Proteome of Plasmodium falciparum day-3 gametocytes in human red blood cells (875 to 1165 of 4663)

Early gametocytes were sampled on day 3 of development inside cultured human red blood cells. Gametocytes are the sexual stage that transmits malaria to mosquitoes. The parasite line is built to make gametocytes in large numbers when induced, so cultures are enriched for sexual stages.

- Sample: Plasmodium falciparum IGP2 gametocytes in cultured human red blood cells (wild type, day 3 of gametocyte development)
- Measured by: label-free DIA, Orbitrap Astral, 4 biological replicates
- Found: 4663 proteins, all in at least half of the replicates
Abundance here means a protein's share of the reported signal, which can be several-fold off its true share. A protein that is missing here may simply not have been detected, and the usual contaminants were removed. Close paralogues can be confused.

875. PF3D7_1414000 (26S proteasome regulatory subunit RPN13, putative): 240 ppm
876. PF3D7_1021200 (Uncharacterized protein): 240 ppm
877. PF3D7_0702500 (Uncharacterized protein): 230 ppm
878. PF3D7_1433000 (Nucleolar protein 10): 230 ppm
879. PF3D7_1469100 (SNARE protein): 230 ppm
880. PF3D7_1125200 (Ubiquitin-like domain-containing protein): 230 ppm
881. PF3D7_1350200 (Small nuclear ribonucleoprotein E): 230 ppm
882. PF3D7_0212500 (Uncharacterized protein): 230 ppm
883. PF3D7_0513800 (Ras-related protein Rab-1A): 230 ppm
884. PF3D7_1314500 (Transmembrane emp24 domain-containing protein, putative): 230 ppm
885. PF3D7_1304300 (Uncharacterized protein): 230 ppm
886. PF3D7_1019400 (60S ribosomal protein L30e, putative): 230 ppm
887. PF3D7_1237200 (Uncharacterized protein): 230 ppm
888. PF3D7_1100800 (Pfmc-2TM Maurer's cleft two transmembrane protein): 230 ppm
889. PF3D7_1434500 (Midasin): 230 ppm
890. PF3D7_0706000 (Importin-7, putative): 230 ppm
891. PF3D7_0915000 (NADH:ubiquinone reductase (non-electrogenic)): 230 ppm
892. PF3D7_1406700 (Vacuolar protein sorting-associated protein 29): 230 ppm
893. PF3D7_1403900 (Serine/threonine protein phosphatase CPPED1, putative): 230 ppm
894. PF3D7_0905100 (Nucleoporin NUP221, putative): 230 ppm
895. PF3D7_0409100 (U4/U6 small nuclear ribonucleoprotein PRP31, putative): 230 ppm
896. PF3D7_0216400 (Vacuolar protein sorting-associated protein 45): 230 ppm
897. PF3D7_0727800 (Cation transporting ATPase, putative): 230 ppm
898. PF3D7_1238500 (Uncharacterized protein): 230 ppm
899. PF3D7_0513700 (Secreted ookinete protein, putative): 230 ppm
900. PF3D7_1474500 (Splicing factor 3A subunit 1, putative): 230 ppm
901. PF3D7_1353700 (Reactive oxygen species modulator 1, putative): 230 ppm
902. PF3D7_0934300 (ATP synthase-associated protein, putative): 230 ppm
903. PF3D7_1443900 (Heat shock protein 90, putative): 230 ppm
904. PFD6 (Probable prefoldin subunit 6): 230 ppm
905. PF3D7_0511900 (Uncharacterized protein): 230 ppm
906. PF3D7_1025000 (EF-hand calcium-binding domain-containing protein, putative): 230 ppm
907. PF3D7_1142600 (60S ribosomal protein L35ae, putative): 230 ppm
908. PF3D7_1110500 (Vacuolar protein sorting-associated protein 35): 230 ppm
909. PF3D7_1014600 (Transcriptional coactivator ADA2): 220 ppm
910. PF3D7_0905000 (Thioredoxin-like protein): 220 ppm
911. PF3D7_1347900 (Uncharacterized protein): 220 ppm
912. PF3D7_1017900 (26S proteasome regulatory subunit p55, putative): 220 ppm
913. PF3D7_0708900 (Protein SCO1, putative): 220 ppm
914. PF3D7_1321700 (Splicing factor 1): 220 ppm
915. PF3D7_1005600 (DnaJ protein, putative): 220 ppm
916. PF3D7_1438000 (Eukaryotic translation initiation factor 2A): 220 ppm
917. PF3D7_0935800 (Cytoadherence linked asexual protein 9): 220 ppm
918. PF3D7_1306900 (U1 small nuclear ribonucleoprotein A, putative): 220 ppm
919. PF3D7_0614300 (Major facilitator superfamily-related transporter, putative): 220 ppm
920. PF3D7_1203900 (Ubiquitin-conjugating enzyme E2): 220 ppm
921. PF3D7_0802900 (Uncharacterized protein): 220 ppm
922. PF3D7_1239700 (ATP-dependent zinc metalloprotease FTSH 1): 220 ppm
923. PF3D7_1249100 (THUMP domain-containing protein): 220 ppm
924. PF3D7_1412300 (Nuclear transport factor 2): 220 ppm
925. PF3D7_0204100 (Sel1 repeat-containing protein, putative): 220 ppm
926. PF3D7_1238600 (Sphingomyelin phosphodiesterase): 220 ppm
927. PF3D7_0815200 (Importin subunit beta, putative): 220 ppm
928. PF3D7_1140100 (V-type proton ATPase subunit F): 220 ppm
929. PF3D7_1361000 (Protein arginine N-methyltransferase): 220 ppm
930. PF3D7_0601900 (Uncharacterized protein): 220 ppm
931. PF3D7_1314700 (Pinin/SDK/MemA domain-containing protein, putative): 220 ppm
932. PF3D7_1435600 (Uncharacterized protein): 220 ppm
933. PFD1115c (Uncharacterized protein PFD1115c): 220 ppm
934. PCNA1 (Proliferating cell nuclear antigen 1): 220 ppm
935. PF3D7_1368900 (Arabinogalactan protein): 220 ppm
936. PF3D7_1471900 (Calpain catalytic domain-containing protein): 220 ppm
937. LipL1 (Lipoate--protein ligase 1): 220 ppm
938. PF3D7_0808450 (Protein MPODD, putative): 220 ppm
939. PF3D7_1310700 (RNA-binding protein, putative): 220 ppm
940. PF3D7_0520500 (Phosphomethylpyrimidine kinase, putative): 220 ppm
941. PF3D7_1321900 (Uncharacterized protein): 210 ppm
942. PF3D7_1311500 (26S protease regulatory subunit 7, putative): 210 ppm
943. HOP (Hsp70-Hsp90 organising protein): 210 ppm
944. PF3D7_0616300 (Uncharacterized protein): 210 ppm
945. PF3D7_0608300 (Heptatricopeptide repeat-containing protein, putative): 210 ppm
946. PF3D7_0312400 (Glycogen synthase kinase 3): 210 ppm
947. PF3D7_1369700 (U2 small nuclear ribonucleoprotein A', putative): 210 ppm
948. PF3D7_1142100 (J domain-containing protein): 210 ppm
949. PF3D7_1333800 (Voldacs domain-containing protein, putative): 210 ppm
950. PF3D7_1034400 (Succinate dehydrogenase [ubiquinone] flavoprotein subunit, mitochondrial): 210 ppm
951. NMT (Glycylpeptide N-tetradecanoyltransferase): 210 ppm
952. PF3D7_1136400 (Signal recognition particle subunit SRP72, putative): 210 ppm
953. PF14_0366 (DNA primase small subunit): 210 ppm
954. PF3D7_0532300 (Plasmodium RESA N-terminal domain-containing protein): 210 ppm
955. PF3D7_1455400 (Hemolysin III): 210 ppm
956. PF3D7_0731300 (Plasmodium RESA N-terminal domain-containing protein): 210 ppm
957. IscS (Cysteine desulfurase IscS): 210 ppm
958. PF3D7_1443600 (Gamma-tubulin complex component, putative): 210 ppm
959. PF3D7_1434600 (Methionine aminopeptidase 2): 210 ppm
960. PF3D7_0726050 (Early transcribed membrane protein): 210 ppm
961. PF3D7_1461400 (MORN repeat protein, putative): 210 ppm
962. PF3D7_0422600 (Uncharacterized protein): 210 ppm
963. PF3D7_1311400 (AP-1 complex subunit mu-1): 210 ppm
964. PF3D7_0506800 (Transcription factor 25, putative): 210 ppm
965. PF3D7_0914400 (At4g15545-like C-terminal domain-containing protein): 210 ppm
966. PF3D7_1427600 (Magnesium transporter): 210 ppm
967. PF3D7_1306400 (26S protease regulatory subunit 10B, putative): 210 ppm
968. PF3D7_0723900 (RNA-binding protein, putative): 210 ppm
969. PF3D7_1116000 (Rhoptry neck protein 4): 210 ppm
970. PF3D7_1466900 (Rhoptry protein): 200 ppm
971. PF3D7_1212100 (Peripheral plastid protein 1, putative): 200 ppm
972. PFC0760c (Protein PFC0760c): 200 ppm
973. PF3D7_0601500 (Plasmodium RESA N-terminal domain-containing protein): 200 ppm
974. PF3D7_1416600 (Uncharacterized protein): 200 ppm
975. PF3D7_1218400 (Triose or hexose phosphate/phosphate translocator, putative): 200 ppm
976. PF3D7_0205500 (DNA-directed RNA polymerase II 16 kDa subunit, putative): 200 ppm
977. pfsec23 (Protein transport protein SEC23): 200 ppm
978. PF3D7_0604000 (Uncharacterized protein): 200 ppm
979. PF3D7_1253700 (Rifin): 200 ppm
980. PF3D7_1121700 (Protein GCN20): 200 ppm
981. PF3D7_1326300 (RNA-binding protein, putative): 200 ppm
982. PF3D7_1339400 (Cytochrome c oxidase subunit ApiCOX14, putative): 200 ppm
983. PF3D7_0807800 (26S proteasome regulatory subunit RPN10, putative): 200 ppm
984. PF3D7_0804800 (Peptidyl-prolyl cis-trans isomerase): 200 ppm
985. PF3D7_0627600 (Uncharacterized protein): 200 ppm
986. PF3D7_1335100 (Merozoite surface protein 7): 200 ppm
987. PF3D7_0415300 (Cyclin-dependent kinase 2 homolog): 200 ppm
988. PF3D7_1149200 (Ring-infected erythrocyte surface antigen): 200 ppm
989. PF3D7_1338100 (26S proteasome regulatory subunit RPN3, putative): 200 ppm
990. PF3D7_1438800 (OST-HTH associated domain protein, putative): 200 ppm
991. PF3D7_0520100 (Protein phosphatase PPM9, putative): 200 ppm
992. PF3D7_1119600 (ATP-dependent zinc metalloprotease FTSH, putative): 200 ppm
993. PF3D7_1430900 (Cytochrome c oxidase polypeptide II): 200 ppm
994. PF3D7_1140200 (Histone chaperone domain-containing protein): 200 ppm
995. PF3D7_1319300 (tRNA (guanine(26)-N(2))-dimethyltransferase): 200 ppm
996. PF3D7_0731600 (Acyl-CoA synthetase): 200 ppm
997. PF3D7_0513500 (Mitochondrial import inner membrane translocase subunit TIM16, putative): 200 ppm
998. PF3D7_0310300 (Phosphoglycerate mutase, putative): 200 ppm
999. PF3D7_0520300 (U6 snRNA-associated Sm-like protein LSm2): 200 ppm
1000. PF3D7_0311100 (Pre-mRNA splicing factor, putative): 200 ppm
1001. PF3D7_0318200 (DNA-directed RNA polymerase subunit): 200 ppm
1002. PF3D7_0409400 (Chaperone protein DnaJ): 200 ppm
1003. PF3D7_0920500 (ADP-ribosylation factor, putative): 200 ppm
1004. PF3D7_1329100 (Myosin F, putative): 200 ppm
1005. PF3D7_1102700 (Early transcribed membrane protein 11.1): 200 ppm
1006. PF3D7_0624600 (SNF2 helicase, putative): 200 ppm
1007. PF3D7_0618000 (CCAAT-box DNA binding protein subunit B): 200 ppm
1008. PF3D7_1366800 (Phosphatidylserine synthase, putative): 200 ppm
1009. PF3D7_1112500 (RNA transcription, translation and transport factor protein, putative): 190 ppm
1010. PF3D7_1352700 (Intron-binding protein aquarius, putative): 190 ppm
1011. PF3D7_1015000 (FAD synthase): 190 ppm
1012. PF3D7_1033600 (Pre-mRNA-splicing factor CEF1, putative): 190 ppm
1013. PF3D7_0318900 (DUF1682 domain-containing protein): 190 ppm
1014. PF3D7_0413500 (Serine/threonine-protein phosphatase PGAM5, mitochondrial): 190 ppm
1015. PF3D7_1445200 (ATP-dependent RNA helicase): 190 ppm
1016. PF3D7_0612200 (Leucine-rich repeat protein): 190 ppm
1017. PF3D7_0814300 (AAA family ATPase, putative): 190 ppm
1018. PF3D7_1236000 (Vesicle transport v-SNARE protein VTI1, putative): 190 ppm
1019. PF3D7_1402200 (Cytochrome c oxidase subunit ApiCOX19, putative): 190 ppm
1020. PF3D7_1215400 (Uncharacterized protein): 190 ppm
1021. PF3D7_1405800 (Ribosome biogenesis protein BOP1 homolog): 190 ppm
1022. PF3D7_1367000 (Suppressor of kinetochore protein 1, putative): 190 ppm
1023. PF3D7_1326000 (Uncharacterized protein): 190 ppm
1024. PF3D7_0418500 (Trafficking protein particle complex subunit): 190 ppm
1025. PF3D7_1427300 (t-SNARE coiled-coil homology domain-containing protein): 190 ppm
1026. PF3D7_0810500 (protein-serine/threonine phosphatase): 190 ppm
1027. PF3D7_1341900 (V-type proton ATPase subunit D, putative): 190 ppm
1028. PF3D7_1415300 (RNA-binding protein Nova-1, putative): 190 ppm
1029. PF3D7_1210100 (Syntaxin, Qa-SNARE family): 190 ppm
1030. PF3D7_1002100 (EMP1-trafficking protein): 190 ppm
1031. PF3D7_1470900 (Proteasome subunit beta): 190 ppm
1032. PF3D7_0611900 (Lsm12, putative): 190 ppm
1033. PF3D7_1451500 (Pre-mRNA-splicing factor CWF18, putative): 190 ppm
1034. PF3D7_0832200.1 (Plasmodium RESA N-terminal domain-containing protein): 190 ppm
1035. PF3D7_1146800 (Uncharacterized protein): 190 ppm
1036. PLSCR (Phospholipid scramblase): 190 ppm
1037. PF3D7_0610200 (RNA-binding protein 25, putative): 190 ppm
1038. PF3D7_0807500 (Proteasome subunit alpha type-6, putative): 190 ppm
1039. PF3D7_1235300 (CCR4-NOT transcription complex subunit 4, putative): 190 ppm
1040. PF3D7_0830400 (CRA domain-containing protein, putative): 190 ppm
1041. PF3D7_1345300 (Uncharacterized protein): 190 ppm
1042. PF3D7_1305900 (Uncharacterized protein): 190 ppm
1043. PF3D7_0602000 (Zinc finger protein, putative): 190 ppm
1044. PF3D7_0910400 (Selenide water dikinase, putative): 190 ppm
1045. PF3D7_0303300 (DNA-directed RNA polymerases I, II, and III subunit RPABC2, putative): 190 ppm
1046. PF3D7_1472000 (Pre-mRNA-splicing factor ISY1, putative): 190 ppm
1047. Pfn (Profilin): 190 ppm
1048. PF3D7_0722200 (Rhoptry-associated leucine zipper-like protein 1): 190 ppm
1049. PF3D7_0501800 (Protein HIRA): 190 ppm
1050. PF3D7_0518300 (Proteasome subunit beta): 190 ppm
1051. PF3D7_1149400 (Uncharacterized protein): 180 ppm
1052. PF3D7_0829600 (Early transcribed membrane protein 8): 180 ppm
1053. PF3D7_1034000 (Sec1 family protein, putative): 180 ppm
1054. PF3D7_0803800 (Proteasome subunit beta): 180 ppm
1055. PF3D7_0624000 (Phosphotransferase): 180 ppm
1056. PF3D7_1435000 (Cytochrome c oxidase assembly protein COX15, putative): 180 ppm
1057. PF3D7_0406000 (Uncharacterized protein): 180 ppm
1058. PF3D7_0731100 (EMP1-trafficking protein): 180 ppm
1059. PF3D7_0105700 (Asparagine-rich antigen Pfa35-2): 180 ppm
1060. PF3D7_1038400 (Gametocyte-specific protein): 180 ppm
1061. PF3D7_1010200 (DNA2/NAM7 helicase, putative): 180 ppm
1062. PF3D7_0606500 (Polypyrimidine tract-binding protein, putative): 180 ppm
1063. PF3D7_1323700 (Glideosome associated protein with multiple membrane spans 1): 180 ppm
1064. PF3D7_1232300 (Cytochrome b5, putative): 180 ppm
1065. PF3D7_1457300 (MA3 domain-containing protein, putative): 180 ppm
1066. PF3D7_1139900 (ER membrane protein complex subunit 8, putative): 180 ppm
1067. PF3D7_1246700 (General stress protein FMN-binding split barrel domain-containing protein): 180 ppm
1068. PF3D7_0718500 (Prefoldin subunit 3): 180 ppm
1069. PF3D7_1224900 (Splicing factor 3B subunit 6, putative): 180 ppm
1070. PF3D7_0729400 (Ribosome biogenesis protein BRX1, putative): 180 ppm
1071. PFC0245c (Protein DOP1 homolog PFC0245c): 180 ppm
1072. PF3D7_1232200 (Dihydrolipoyl dehydrogenase): 180 ppm
1073. PF3D7_0908000 (Plasma membrane protein 1, putative): 180 ppm
1074. PF3D7_1328100 (Proteasome subunit beta): 180 ppm
1075. PF3D7_1235900 (Pre-mRNA-splicing factor SYF1, putative): 180 ppm
1076. PF3D7_1205500 (E3 ubiquitin-protein ligase CHFR): 180 ppm
1077. PF3D7_1006700 (Uncharacterized protein): 180 ppm
1078. GMPS (GMP synthase [glutamine-hydrolyzing]): 180 ppm
1079. PF3D7_1133400 (Apical membrane antigen 1): 180 ppm
1080. PF3D7_0720400 (Apoptosis-inducing factor, putative): 180 ppm
1081. PF3D7_1135000.1 (PQ-loop repeat-containing protein): 180 ppm
1082. PF3D7_0910100 (Exportin-7, putative): 180 ppm
1083. SHMT (Serine hydroxymethyltransferase): 180 ppm
1084. PFS12P (Surface protein P12p): 180 ppm
1085. PF3D7_0731800 (Alpha/beta hydrolase, putative): 180 ppm
1086. PF3D7_1478000 (Plasmodium RESA N-terminal domain-containing protein): 180 ppm
1087. PF3D7_0401800 (Plasmodium RESA N-terminal domain-containing protein): 180 ppm
1088. PF3D7_1449100 (CLASP domain-containing protein, putative): 180 ppm
1089. PF3D7_1248400 (Uncharacterized protein): 180 ppm
1090. PF3D7_1147700 (ATP synthase subunit delta, mitochondrial, putative): 180 ppm
1091. RTCB (RNA-splicing ligase RtcB homolog): 180 ppm
1092. PF3D7_1219000 (Formin 2): 170 ppm
1093. PF3D7_1038900 (Esterase, putative): 170 ppm
1094. PF3D7_0311600 (Dolichyl-diphosphooligosaccharide--protein glycosyltransferase subunit 1): 170 ppm
1095. PF3D7_0606800 (VFT protein): 170 ppm
1096. PF3D7_0505500 (DNA mismatch repair protein): 170 ppm
1097. PF3D7_0828900 (Uncharacterized protein): 170 ppm
1098. PF3D7_1474400 (Uncharacterized protein): 170 ppm
1099. CRK2 (Cyclin-dependent kinase 2 homolog): 170 ppm
1100. PF3D7_1319400 (Uncharacterized protein): 170 ppm
1101. PF3D7_0724700 (Uncharacterized protein): 170 ppm
1102. PF3D7_1367600 (Ribosome biogenesis protein MRT4, putative): 170 ppm
1103. PF3D7_1447400 (Uncharacterized protein): 170 ppm
1104. PF3D7_0523300 (Cytochrome c oxidase subunit ApiCOX18, putative): 170 ppm
1105. PF3D7_0102500 (Erythrocyte binding antigen-181): 170 ppm
1106. PF3D7_0822900 (Uncharacterized protein): 170 ppm
1107. PF3D7_1234900 (CHCH domain-containing protein): 170 ppm
1108. PF3D7_1237500 (Uncharacterized protein): 170 ppm
1109. PF3D7_1118100 (AP complex subunit sigma): 170 ppm
1110. PF3D7_1030100 (RNA helicase): 170 ppm
1111. APE1 (DNA-(apurinic or apyrimidinic site) endonuclease): 170 ppm
1112. PF3D7_1461600 (Splicing factor 3B subunit 2, putative): 170 ppm
1113. PF3D7_1470600 (RAP protein, putative): 170 ppm
1114. PF3D7_1448400 (Ubiquitin-protein ligase, putative): 170 ppm
1115. PF3D7_0218200 (SUZ domain-containing protein, putative): 170 ppm
1116. PF3D7_1019900: 170 ppm
1117. PF3D7_0630500 (Ribosome biogenesis protein YTM1, putative): 170 ppm
1118. PF3D7_1024500 (Uncharacterized protein): 170 ppm
1119. PF3D7_1315400 (Zinc finger (CCCH type) protein, putative): 170 ppm
1120. PF3D7_1130700 (Structural maintenance of chromosomes protein 1, putative): 170 ppm
1121. PF3D7_1369000 (Glycosylphosphatidylinositol anchor attachment 1 protein, putative): 170 ppm
1122. PF3D7_1130500 (Conserved oligomeric Golgi complex subunit 2, putative): 170 ppm
1123. PF3D7_1355300 (Histone-lysine N-methyltransferase, putative): 170 ppm
1124. PF3D7_1354600 (60S ribosomal protein L7-2, putative): 170 ppm
1125. PF3D7_0314100.1 (Vesicle transport v-SNARE protein, putative): 170 ppm
1126. PF3D7_1314400 (Uncharacterized protein): 170 ppm
1127. PF3D7_0608400 (Uncharacterized protein): 170 ppm
1128. PF3D7_0831400 (Plasmodium RESA N-terminal domain-containing protein): 160 ppm
1129. PF3D7_1115600 (Peptidyl-prolyl cis-trans isomerase): 160 ppm
1130. PF3D7_1467700 (CHCH domain-containing protein): 160 ppm
1131. PF3D7_1435500 (Clathrin light chain): 160 ppm
1132. PF3D7_1315500 (Uncharacterized protein): 160 ppm
1133. PF3D7_0614400 (Pre-mRNA-splicing factor CWF7, putative): 160 ppm
1134. PFD0685c (Structural maintenance of chromosomes protein 3 homolog): 160 ppm
1135. PF3D7_0927300 (Fumarate hydratase): 160 ppm
1136. prx (Peroxiredoxin): 160 ppm
1137. PF3D7_0519800 (EELM2 domain-containing protein, putative): 160 ppm
1138. PF3D7_1133200 (Erythrocyte membrane protein pfemp3): 160 ppm
1139. PF3D7_0903400 (ATP-dependent RNA helicase DDX60, putative): 160 ppm
1140. PF3D7_1228400 (Uncharacterized protein): 160 ppm
1141. PF3D7_1339900 (ABC transporter B family member 5, putative): 160 ppm
1142. PF3D7_0414300 (Rab5-interacting protein, putative): 160 ppm
1143. PF3D7_1315600 (CDP-diacylglycerol--inositol 3-phosphatidyltransferase): 160 ppm
1144. PF3D7_1124800 (Ribosome biogenesis regulatory protein): 160 ppm
1145. PF3D7_1024300 (ATP synthase-associated protein, putative): 160 ppm
1146. PF3D7_1126700 (Autophagy-related protein 23, putative): 160 ppm
1147. PF3D7_1020700 (RNA cytidine acetyltransferase): 160 ppm
1148. PF3D7_1450100 (Signal recognition particle 54 kDa protein): 160 ppm
1149. PF3D7_0708700 (Cg8 protein): 160 ppm
1150. PF3D7_1148000 (Serine/threonine protein kinase, putative): 160 ppm
1151. MSP2 (Merozoite surface protein 2): 160 ppm
1152. PF3D7_0621300 (mRNA-binding protein PUF3): 160 ppm
1153. PF3D7_1110100 (C2 domain-containing protein): 160 ppm
1154. PF3D7_1218300 (AP-2 complex subunit mu, putative): 160 ppm
1155. PF3D7_1316800 (Protein transport protein SEC20, putative): 160 ppm
1156. PF3D7_0935000 (U2 small nuclear ribonucleoprotein B'', putative): 160 ppm
1157. PF3D7_0526500 (Suppressor of forked domain-containing protein): 160 ppm
1158. PF3D7_1209700 (Transmembrane protein): 160 ppm
1159. PF3D7_1116500 (Folate transporter 2): 160 ppm
1160. PF3D7_1468600 (Aminophospholipid transporter, putative): 160 ppm
1161. PF3D7_0915700 (Cytochrome c oxidase subunit ApiCOX30, putative): 160 ppm
1162. PF3D7_0818800 (U3 small nucleolar ribonucleoprotein protein IMP4, putative): 160 ppm
1163. APN1 (Apurinic-apyrimidinic endonuclease 1): 160 ppm
1164. PF3D7_0409600 (Replication protein A1, large subunit): 160 ppm
1165. PF3D7_1122300 (Uncharacterized protein): 160 ppm